## Pcoln3_predicted – Procollagen (Type III) N-endopeptidase (Predicted), isoform CRA_a in Rattus norvegicus [A6IZW2]

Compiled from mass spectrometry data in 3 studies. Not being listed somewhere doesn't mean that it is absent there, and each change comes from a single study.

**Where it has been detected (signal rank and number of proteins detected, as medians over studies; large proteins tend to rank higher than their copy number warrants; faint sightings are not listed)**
• INS-1E cells; no. 1400 of 2500 (1 study)
• cardiomyocytes; no. 2100 of 4000 (1 study)
• cerebellar white matter; no. 3200 of 4900 (1 study)
• cerebellum molecular layer; no. 3300 of 5100 (1 study)